Title: RANBP1 – RAN binding protein 1 in Sus scrofa

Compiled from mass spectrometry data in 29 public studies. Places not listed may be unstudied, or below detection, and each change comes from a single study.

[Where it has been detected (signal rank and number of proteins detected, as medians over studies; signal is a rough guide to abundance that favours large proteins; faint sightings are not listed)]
pancreatic ductal organoids [no. 300 of 8300 (1 study)]
endometrium [no. 510 of 5100 (1 study)]
peripheral blood mononuclear cells [no. 390 of 2800 (1 study)]
airway leukocytes [no. 410 of 2400 (1 study)]
lung [no. 450 of 2800 (2 studies, 340 to 560)]
right ventricle [no. 660 of 5000 (1 study)]
longissimus dorsi muscle [no. 700 of 5100 (1 study)]
right atrium [no. 710 of 5200 (1 study)]
lung [no. 640 of 4200 (2 studies, 410 to 880)]
left ventricle [no. 710 of 5000 (1 study)]
left atrium [no. 760 of 5200 (1 study)]
jejunum (Sus scrofa domesticus with Porcine epidemic diarrhea virus) [no. 380 of 1300 (1 study)]
cerebral cortex [no. 810 of 4600 (1 study)]
lung lower lobe [no. 710 of 3200 (1 study)]
lung upper lobe [no. 690 of 2900 (1 study)]
anterior pituitary cells [no. 1100 of 6400 (1 study)]
IPEC-J2 cells (Sus scrofa with Salmonella enterica) [no. 620 of 2100 (1 study)]
liver [no. 860 of 3700 (2 studies, 740 to 990)]
heart left ventricle [no. 710 of 2400 (2 studies, 600 to 810)]
caudate nucleus [no. 1000 of 5100 (1 study)]
skeletal muscle [no. 420 of 780 (1 study)]
pituitary gland [no. 1200 of 6400 (1 study)]
jejunum [no. 580 of 1300 (1 study)]
pancreas [no. 1300 of 6500 (2 studies, 770 to 1800)]
ileum [no. 970 of 3300 (1 study)]
stomach fundus [no. 840 of 2400 (1 study)]
artery [no. 790 of 2100 (1 study)]
granulosa cells [no. 1100 of 3700 (2 studies, 550 to 1600)]
IPEC-J2 cells [no. 850 of 2000 (1 study)]
jejunum [no. 1300 of 3500 (1 study)]
breast [no. 1200 of 2200 (1 study)]
skeletal muscle [no. 1400 of 3000 (1 study)]
kidney [no. 1500 of 3300 (1 study)]
cecum [no. 1700 of 3500 (1 study)]
stomach pylorus [no. 1900 of 3000 (1 study)]
distal colon [no. 2000 of 3200 (1 study)]

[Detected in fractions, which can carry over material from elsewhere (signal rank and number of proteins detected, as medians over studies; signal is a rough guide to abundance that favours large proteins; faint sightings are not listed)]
kidney, cytosol [no. 430 of 1600 (1 study)]

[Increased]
jejunum of 7-day-old piglets | PEDV infection vs uninfected control | 1.7-fold (n=7)

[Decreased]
longissimus dorsi muscle of large-body Lijiang pigs | 6 months vs 0 months old, large-body Lijiang pigs | 2.3-fold (n=3)
longissimus dorsi muscle of small-body Lijiang pigs | 6 months vs 0 months old, small-body Lijiang pigs | 2.1-fold (n=3)